# PLEOSDRAFT_1083150, PUB domain-containing protein, Pleurotus ostreatus [A0A067P0P3]

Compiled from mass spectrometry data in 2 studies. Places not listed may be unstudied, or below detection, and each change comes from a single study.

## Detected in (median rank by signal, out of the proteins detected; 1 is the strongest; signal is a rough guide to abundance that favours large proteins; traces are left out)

• cultured cells: rank 1700 of 3500 (2 studies, 1500 to 1900)

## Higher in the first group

• Pleurotus ostreatus mycelium grown in submerged culture | xylose only vs glucose only as carbon source | 1.5-fold (n=2)
• Pleurotus ostreatus mycelium grown in submerged culture | 30% glucose/70% xylose vs glucose only as carbon source | 1.6-fold (n=2)